Title: Heat shock 70 kDa protein 4L (hspa4l) in Danio rerio [X1WBR5]

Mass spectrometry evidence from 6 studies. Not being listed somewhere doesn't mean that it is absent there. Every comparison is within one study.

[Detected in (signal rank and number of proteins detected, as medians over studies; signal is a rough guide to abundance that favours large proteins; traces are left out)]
- medulla oblongata  rank 260 of 580 (1 study)
- tectum and habenula  rank 340 of 720 (1 study)
- embryo  rank 1200 of 7700 (1 study)
- sperm  rank 1100 of 4700 (1 study)
- larva  rank 1300 of 6000 (1 study)
- eye  rank 1000 of 2700 (1 study)
- PAC2 cells  rank 2100 of 6400 (1 study)

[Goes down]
- day 14 (stationary phase) vs day 8 (exponential phase), in zebrafish PAC2 embryonic cell line cultured cells: 2.1-fold (n=4)
- day 28 (late stationary phase) vs day 4 (early exponential phase), in zebrafish PAC2 embryonic cell line cultured cells: 2.2-fold (n=3)
- day 18 (early stationary phase) vs day 7 (mid-exponential phase), in zebrafish PAC2 embryonic cell line cultured cells: 1.6-fold (n=3)